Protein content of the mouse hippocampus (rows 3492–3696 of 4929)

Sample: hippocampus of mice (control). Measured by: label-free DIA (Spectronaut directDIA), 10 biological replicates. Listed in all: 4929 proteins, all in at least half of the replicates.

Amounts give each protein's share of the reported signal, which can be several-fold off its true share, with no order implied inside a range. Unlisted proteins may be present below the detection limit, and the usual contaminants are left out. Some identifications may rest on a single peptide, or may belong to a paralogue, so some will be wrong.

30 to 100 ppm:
- Acbd5 – Acyl-CoA-binding domain-containing protein 5
- Acot1 – Acyl-coenzyme A thioesterase 1
- Adcy1 – Adenylate cyclase type 1
- Adcy5 – Adenylate cyclase type 5
- Aftph – Aftiphilin
- Aifm3 – Apoptosis-inducing factor 3
- Akt2 – RAC-beta serine/threonine-protein kinase
- Amacr – Alpha-methylacyl-CoA racemase
- Anln – Anillin
- Anxa4 – Annexin A4
- Appl2 – DCC-interacting protein 13-beta
- Arg1 – Arginase-1
- Arl6ip1 – ADP-ribosylation factor-like protein 6-interacting protein 1
- Arvcf – Splicing regulator ARVCF
- Atg16l1 – Autophagy-related protein 16-1
- Atg5 – Autophagy protein 5
- Bcam – Basal cell adhesion molecule
- Bnip3 – BCL2/adenovirus E1B 19 kDa protein-interacting protein 3
- Bri3bp – BRI3-binding protein
- Bsdc1 – BSD domain-containing protein 1
- Camsap1 – Calmodulin-regulated spectrin-associated protein 1
- Carmil1 – F-actin-uncapping protein LRRC16A
- Ccdc85a – Coiled-coil domain-containing protein 85A
- Ccdc93 – Coiled-coil domain-containing protein 93
- Ccz1 – Vacuolar fusion protein CCZ1 homolog
- Cherp – Calcium homeostasis endoplasmic reticulum protein
- Chn1 – N-chimaerin
- Clcn3 – H(+)/Cl(-) exchange transporter 3
- Clcn6 – H(+)/Cl(-) exchange transporter 6
- Clpx – ATP-dependent clpX-like chaperone, mitochondrial
- Clstn3 – Calsyntenin-3
- Clvs1 – Clavesin-1
- Cnot1 – CCR4-NOT transcription complex subunit 1
- Cnpy3 – Protein canopy homolog 3
- Cntn4 – Contactin-4
- Coasy – Bifunctional coenzyme A synthase
- Col4a1 – Collagen alpha-1(IV) chain
- Commd6 – COMM domain-containing protein 6
- Commd7 – COMM domain-containing protein 7
- Cops7b – COP9 signalosome complex subunit 7b
- Cpne5 – Copine-5
- Cpne8 – Copine-8
- Cracd – Capping protein-inhibiting regulator of actin dynamics
- Ctps2 – CTP synthase 2
- Cx3cl1 – Fractalkine
- Cxadr – Coxsackievirus and adenovirus receptor homolog
- Cyp2d11 – Cytochrome P450 2D11
- D17h6s53e – Uncharacterized protein C6orf47 homolog
- Ddx42 – ATP-dependent RNA helicase DDX42
- Dis3l2 – DIS3-like exonuclease 2
- Dkk3 – Dickkopf-related protein 3
- Dnajc16 – DnaJ homolog subfamily C member 16
- Dnajc3 – DnaJ homolog subfamily C member 3
- Dnm2 – Dynamin-2
- Dus3l – tRNA-dihydrouridine(47) synthase [NAD(P)(+)]-like
- Dvl3 – Segment polarity protein dishevelled homolog DVL-3
- Ehd2 – EH domain-containing protein 2
- Eif2b1 – Translation initiation factor eIF2B subunit alpha
- Eif2b4 – Translation initiation factor eIF2B subunit delta
- Elac1 – Zinc phosphodiesterase ELAC protein 1
- Ephb3 – Ephrin type-B receptor 3
- Erlec1 – Endoplasmic reticulum lectin 1
- Faim – Fas apoptotic inhibitory molecule 1
- Fgg – Fibrinogen gamma chain
- Fhl1 – Four and a half LIM domains protein 1
- Fhl2 – Four and a half LIM domains protein 2
- Fkbp1b – Peptidyl-prolyl cis-trans isomerase FKBP1B
- Flad1 – FAD synthase
- Fmn2 – Formin-2
- Fnbp1l – Formin-binding protein 1-like
- Frmd8 – FERM domain-containing protein 8
- Fxr1 – RNA-binding protein FXR1
- Gabra3 – Gamma-aminobutyric acid receptor subunit alpha-3
- Gbe1 – 1,4-alpha-glucan-branching enzyme
- Gdpgp1 – GDP-D-glucose phosphorylase 1
- Get1 – Guided entry of tail-anchored proteins factor 1
- Gfra2 – GDNF family receptor alpha-2
- Grk6 – G protein-coupled receptor kinase 6
- Grm4 – Metabotropic glutamate receptor 4
- Grn – Progranulin
- Grsf1 – G-rich sequence factor 1
- Gtf2f2 – General transcription factor IIF subunit 2
- Gtpbp1 – GTP-binding protein 1
- H2az1 – Histone H2A.Z
- H2bc14/H2bc9/H2bc18/… – Histone H2B type 1-M
- Hdac4 – Histone deacetylase 4
- Hikeshi – Protein Hikeshi
- Hip1 – Huntingtin-interacting protein 1
- Hmgb2 – High mobility group protein B2
- Hnrnpul1 – Heterogeneous nuclear ribonucleoprotein U-like protein 1
- Hopx – Homeodomain-only protein
- Hscb – Iron-sulfur cluster co-chaperone protein HscB
- Hspg2 – Basement membrane-specific heparan sulfate proteoglycan core protein
- Iba57 – Iron-sulfur cluster assembly factor IBA57, mitochondrial
- Ids – Iduronate 2-sulfatase
- Iqcb1 – IQ calmodulin-binding motif-containing protein 1
- Islr2 – Immunoglobulin superfamily containing leucine-rich repeat protein 2
- Kcnab1 – Voltage-gated potassium channel subunit beta-1
- Kifap3 – Kinesin-associated protein 3
- Lman2 – Vesicular integral-membrane protein VIP36
- Lmbrd2 – G-protein coupled receptor-associated protein LMBRD2
- Lnpep – Leucyl-cystinyl aminopeptidase
- Lrrc8a – Volume-regulated anion channel subunit LRRC8A
- Lrrtm4 – Leucine-rich repeat transmembrane neuronal protein 4
- Lzts1 – Leucine zipper putative tumor suppressor 1
- Mark4 – MAP/microtubule affinity-regulating kinase 4
- Mfap1 – Microfibrillar-associated protein 1
- Mia3 – Transport and Golgi organization protein 1 homolog
- Mical3 – [F-actin]-monooxygenase MICAL3
- Miga2 – Mitoguardin 2
- Mmab – Corrinoid adenosyltransferase MMAB
- Mob1b/Mob1a – MOB kinase activator 1B
- Mpp3 – MAGUK p55 subfamily member 3
- Mrpl23 – Large ribosomal subunit protein uL23m
- Mrpl37 – Large ribosomal subunit protein mL37
- Mrps10 – Small ribosomal subunit protein uS10m
- Mrps17 – Small ribosomal subunit protein uS17m
- Mterf2 – Transcription termination factor 2, mitochondrial
- Mtmr7 – Phosphatidylinositol-3-phosphate phosphatase MTMR7
- Mtss2 – Protein MTSS 2
- Naa25 – N-alpha-acetyltransferase 25, NatB auxiliary subunit
- Nanp – N-acylneuraminate-9-phosphatase
- Nf1 – Neurofibromin
- Nherf2 – Na(+)/H(+) exchange regulatory cofactor NHE-RF2
- Nhlrc2 – NHL repeat-containing protein 2
- Npl – N-acetylneuraminate lyase
- Nrbp1 – Nuclear receptor-binding protein
- Nrip3 – Nuclear receptor-interacting protein 3
- Pam – Peptidyl-glycine alpha-amidating monooxygenase
- Parva – Alpha-parvin
- Pcsk2 – Neuroendocrine convertase 2
- Pde12 – 2',5'-phosphodiesterase 12
- Pfkfb2 – 6-phosphofructo-2-kinase/fructose-2,6-bisphosphatase 2
- Pgm2 – Phosphopentomutase
- Pip4p2 – Type 2 phosphatidylinositol 4,5-bisphosphate 4-phosphatase
- Pitpnm3 – Membrane-associated phosphatidylinositol transfer protein 3
- Plppr2 – Phospholipid phosphatase-related protein type 2
- Plppr3 – Phospholipid phosphatase-related protein type 3
- Ppp2cb – Serine/threonine-protein phosphatase 2A catalytic subunit beta isoform
- Ppp6r2 – Serine/threonine-protein phosphatase 6 regulatory subunit 2
- Pptc7 – Protein phosphatase PTC7 homolog
- Prp4k – Serine/threonine-protein kinase PRP4 homolog
- Prpf40a – Pre-mRNA-processing factor 40 homolog A
- Prrc2a – Protein PRRC2A
- Psmg1 – Proteasome assembly chaperone 1
- Rab30 – Ras-related protein Rab-30
- Rars2 – Probable arginine--tRNA ligase, mitochondrial
- Rbbp7 – Histone-binding protein RBBP7
- Rbm10 – RNA-binding protein 10
- Rbm25 – RNA-binding protein 25
- Rbm8a – RNA-binding protein 8A
- Rdh14 – Retinol dehydrogenase 14
- Rgs12 – Regulator of G-protein signaling 12
- Rgs6 – Regulator of G-protein signaling 6
- Rhof – Rho-related GTP-binding protein RhoF
- Rit2 – GTP-binding protein Rit2
- Rrbp1 – Ribosome-binding protein 1
- Rtn4rl2 – Reticulon-4 receptor-like 2
- Scfd2 – Sec1 family domain-containing protein 2
- Scyl2 – SCY1-like protein 2
- Sec62 – Translocation protein SEC62
- Selenoo – Protein adenylyltransferase SelO, mitochondrial
- Sema4b – Semaphorin-4B
- Serpina1b – Alpha-1-antitrypsin 1-2
- Sf3b5 – Splicing factor 3B subunit 5
- Sik3 – Serine/threonine-protein kinase SIK3
- Slc12a9 – Solute carrier family 12 member 9
- Slc39a7 – Zinc transporter SLC39A7
- Slc9a7 – Sodium/hydrogen exchanger 7
- Smap – Small acidic protein
- Smc1a – Structural maintenance of chromosomes protein 1A
- Snrpb2 – U2 small nuclear ribonucleoprotein B''
- Snx15 – Sorting nexin-15
- Son – Protein SON
- Spata2l – Spermatogenesis-associated protein 2-like protein
- Spg21 – Maspardin
- Spire1 – Protein spire homolog 1
- Srp68 – Signal recognition particle subunit SRP68
- Ssr4 – Translocon-associated protein subunit delta
- Stat1 – Signal transducer and activator of transcription 1
- Strada – STE20-related kinase adapter protein alpha
- Tax1bp1 – Tax1-binding protein 1 homolog
- Tbc1d1 – TBC1 domain family member 1
- Tbc1d15 – TBC1 domain family member 15
- Tbc1d17 – TBC1 domain family member 17
- Tenm2 – Teneurin-2
- Tmcc2 – Transmembrane and coiled-coil domains protein 2
- Tmem163 – Transmembrane protein 163
- Tpbg – Trophoblast glycoprotein
- Traf3 – TNF receptor-associated factor 3
- Trim46 – Tripartite motif-containing protein 46
- Trpv2 – Transient receptor potential cation channel subfamily V member 2
- Tsc2 – Tuberin
- Ube3c – Ubiquitin-protein ligase E3C
- Ubp1 – Upstream-binding protein 1
- Uckl1 – Uridine-cytidine kinase-like 1
- Uggt1 – UDP-glucose:glycoprotein glucosyltransferase 1
- Uprt – Uracil phosphoribosyltransferase homolog
- Vmp1 – Vacuole membrane protein 1
- Vps13a – Intermembrane lipid transfer protein VPS13A
- Vps33a – Vacuolar protein sorting-associated protein 33A
- Wdr91 – WD repeat-containing protein 91
- Yme1l1 – ATP-dependent zinc metalloprotease YME1L1
- Ythdf3 – YTH domain-containing family protein 3
- Zc3h15 – Zinc finger CCCH domain-containing protein 15